**Proteins co-purifying with split-Venus ARL6IP1–FAM134B heterodimers from human HEK293T cells**

ARL6IP1 and FAM134B (RETREG1) are ER-shaping proteins with reticulon homology domains. FAM134B is an ER-phagy receptor that binds LC3-family proteins to target ER sheets for autophagic degradation. V1-FAM134B and V2-ARL6IP1, each fused to one half of the Venus fluorescent protein, were transiently co-expressed in HEK293T cells. Reconstituted Venus, which forms only when the two proteins pair, was then captured with GFP-Trap beads and compared with pull-downs from cells expressing the Venus fragments alone.

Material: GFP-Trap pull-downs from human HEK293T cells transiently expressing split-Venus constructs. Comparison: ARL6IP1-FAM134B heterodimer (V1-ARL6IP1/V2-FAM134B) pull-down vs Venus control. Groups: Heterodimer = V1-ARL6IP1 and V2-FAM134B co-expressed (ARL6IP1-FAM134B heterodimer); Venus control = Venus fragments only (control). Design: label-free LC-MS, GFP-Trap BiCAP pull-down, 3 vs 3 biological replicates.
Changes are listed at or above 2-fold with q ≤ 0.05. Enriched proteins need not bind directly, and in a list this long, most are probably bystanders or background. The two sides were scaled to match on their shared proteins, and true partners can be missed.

Of 1512 proteins compared, 170 were enriched.

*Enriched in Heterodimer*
ARL6IP1: 2000-fold, q=2e-06; RETREG1: 580-fold, q=1e-06; SURF4: 400-fold, q=9e-06; BSG: 130-fold, q=1e-06; TMEM43: 100-fold, q=1e-06; TM9SF2: 42-fold, q=2e-05; TM9SF3: 31-fold, q=1e-06; PGRMC1: 16-fold, q=1e-06; DNAJC11: 12-fold, q=1e-05; KDELR1: 10-fold, q=1e-05; TMEM161A: 9.4-fold, q=5e-06; SLC4A2: 7.9-fold, q=6e-05; RER1: 7.7-fold, q=5e-06; ALG6: 7.5-fold, q=5e-06; CHCHD3: 7.5-fold, q=3e-06; HACD3: 7.4-fold, q=1e-06; SLC3A2: 6.7-fold, q=1e-06; UQCRH: 6.4-fold, q=2e-05; ATP2A2: 6.2-fold, q=1e-06; TRAM1: 6.1-fold, q=0.0001; ATP5PB: 5.9-fold, q=4e-06; LCLAT1: 5.9-fold, q=2e-06; IPO11: 5.5-fold, q=8e-06.
SLC30A7: 5.4-fold, q=1e-05; TNPO3: 5.1-fold, q=5e-06; ZMPSTE24: 5.1-fold, q=1e-05; VDAC1: 5-fold, q=7e-06; SLC1A5: 4.7-fold, q=3e-05; ATP1A1: 4.5-fold, q=1e-06; KDELR2: 4.5-fold, q=0.0003; CLPTM1L: 4.2-fold, q=0.0001; RPN1: 4.1-fold, q=1e-06; STAG2: 4.1-fold, q=6e-06; SLC16A1: 4-fold, q=1e-06; USO1: 3.8-fold, q=2e-05; KPNB1: 3.8-fold, q=1e-06; SCAMP3: 3.8-fold, q=0.0001; RPN2: 3.8-fold, q=2e-06; SEC61A1: 3.7-fold, q=4e-05; XPO6: 3.7-fold, q=0.0002; DERL1: 3.6-fold, q=5e-05; SLC2A1: 3.5-fold, q=0.0001; STT3A: 3.5-fold, q=2e-05; XPO7: 3.4-fold, q=8e-05; COX15: 3.4-fold, q=0.0002; HUWE1: 3.4-fold, q=2e-05.
IPO9: 3.3-fold, q=2e-05; IPO5: 3.3-fold, q=5e-06; IPO8: 3.3-fold, q=0.0009; ENOPH1: 3.3-fold, q=0.0005; ATP5F1B: 3.2-fold, q=2e-06; TOMM40: 3.2-fold, q=0.001; MT-CO2: 3.2-fold, q=1e-05; NELFB: 3.2-fold, q=5e-05; XPO5: 3.2-fold, q=2e-05; NCBP1: 3.1-fold, q=0.0004; TNPO1: 3.1-fold, q=0.0002; DDOST: 3.1-fold, q=4e-06; SAMM50: 3.1-fold, q=9e-05; IPO7: 3.1-fold, q=2e-05; IMMT: 3-fold, q=5e-06; RAB1A: 3-fold, q=6e-05; NCDN: 2.9-fold, q=0.0002; SCD: 2.9-fold, q=0.0002; GPS1: 2.9-fold, q=0.003; DHCR7: 2.9-fold, q=5e-05; CYC1: 2.8-fold, q=1e-05; PHB1: 2.8-fold, q=0.0001; GBF1: 2.8-fold, q=0.0005.
C1QBP: 2.8-fold, q=1e-05; ATP5PO: 2.7-fold, q=2e-05; SPTLC2: 2.7-fold, q=0.0003; LMAN2: 2.7-fold, q=0.0001; RPS27A/UBA52/UBB/…: 2.7-fold, q=9e-05; NASP: 2.6-fold, q=3e-05; UQCR10: 2.6-fold, q=9e-05; CSE1L: 2.6-fold, q=2e-06; XPO1: 2.6-fold, q=8e-06; TBC1D15: 2.6-fold, q=0.0005; CANX: 2.5-fold, q=0.0002; ZW10: 2.5-fold, q=9e-05; USP5: 2.5-fold, q=5e-05; PIGT: 2.5-fold, q=0.002; NUP205: 2.4-fold, q=8e-05; ATP5F1A: 2.4-fold, q=2e-05; DNM1L: 2.4-fold, q=0.0002; CIP2A: 2.4-fold, q=2e-05; ATP5ME: 2.4-fold, q=0.002; XPOT: 2.4-fold, q=0.0005; NUP160: 2.4-fold, q=0.0008; ATXN10: 2.4-fold, q=5e-05; CLNS1A: 2.4-fold, q=0.003.
CUL2: 2.3-fold, q=6e-05; HEATR1: 2.3-fold, q=8e-05; PPM1G: 2.3-fold, q=0.0007; TELO2: 2.3-fold, q=0.005; TOMM70: 2.3-fold, q=7e-05; TMEM97: 2.3-fold, q=0.0003; ICMT: 2.2-fold, q=0.002; MEAK7: 2.2-fold, q=0.0009; DNAAF5: 2.2-fold, q=2e-05; SEC23IP: 2.2-fold, q=0.003; GCN1: 2.2-fold, q=2e-05; DCTN1: 2.2-fold, q=0.0006; SSR1: 2.2-fold, q=0.0009; NCLN: 2.1-fold, q=7e-05; TMEM33: 2.1-fold, q=3e-05; USP24: 2.1-fold, q=0.0002; SLC25A17: 2.1-fold, q=0.0009; CAND1: 2.1-fold, q=1e-05; TIMMDC1: 2.1-fold, q=0.01; FANCI: 2.1-fold, q=0.0002; FANCD2: 2.1-fold, q=0.0003; MGST3: 2.1-fold, q=0.001; PSMG1: 2.1-fold, q=0.0004.
YWHAH: 2.1-fold, q=0.005; STAM: 2.1-fold, q=0.0009; LBR: 2.1-fold, q=6e-05; HSD17B12: 2-fold, q=0.0001; HECTD1: 2-fold, q=0.0003; IPO4: 2-fold, q=8e-05; GSTM3: 2-fold, q=0.005; RAB3GAP2: 2-fold, q=0.0008; PHB2: 2-fold, q=0.001; ARMT1: 2-fold, q=0.0003.

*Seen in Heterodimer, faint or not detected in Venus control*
ARL6IP5: 3/3 replicates; MT-ATP6: 3/3 replicates; CERS2: 3/3 replicates; MAP1LC3B2/MAP1LC3B/MAP1LC3A: 3/3 replicates; DST: 3/3 replicates; SIGMAR1: 3/3 replicates; FNDC3A: 3/3 replicates; EBP: 3/3 replicates; RTN4: 3/3 replicates; ATP5PD: 3/3 replicates; RTN3: 3/3 replicates; SELENOI: 3/3 replicates; SLC39A14: 3/3 replicates; DERL2/DERL3: 3/3 replicates; AMFR: 3/3 replicates; GPR180: 3/3 replicates; ATP5PF: 3/3 replicates; NDC1: 3/3 replicates; RTN1: 3/3 replicates; YIPF5: 3/3 replicates; SPCS1: 3/3 replicates; SLC7A5: 3/3 replicates; RFT1: 3/3 replicates.
ESYT1: 3/3 replicates; GABARAPL2: 3/3 replicates; BRI3BP: 3/3 replicates; PGM3: 3/3 replicates; DPAGT1: 3/3 replicates; CERS6: 3/3 replicates; CIAO2B: 3/3 replicates; TMEM115: 3/3 replicates; TMEM41B: 3/3 replicates; YIPF3: 3/3 replicates; GPR89B/GPR89A: 3/3 replicates; CDS2: 3/3 replicates; REEP2: 3/3 replicates; PIGU: 3/3 replicates; PTDSS2: 3/3 replicates; ATP6V0D1: 3/3 replicates; MT-ND4: 3/3 replicates; HTT: 3/3 replicates; YWHAB: 3/3 replicates; CLN6: 3/3 replicates; MTX2: 3/3 replicates; MLEC: 3/3 replicates.

Both baits, ARL6IP1 and RETREG1 (FAM134B), are strongly enriched. LC3 (MAP1LC3B/A) and GABARAPL2 were detected with the heterodimer but not in the control, consistent with the LC3-binding role of FAM134B in ER-phagy, and the reticulons RTN3 and RTN4 were also detected. The rest of the enriched proteins are largely ER membrane proteins such as SURF4, TMEM43, TM9SF2 and KDELR1; as in any overexpressed membrane-protein pull-down, some of them may co-purify indirectly.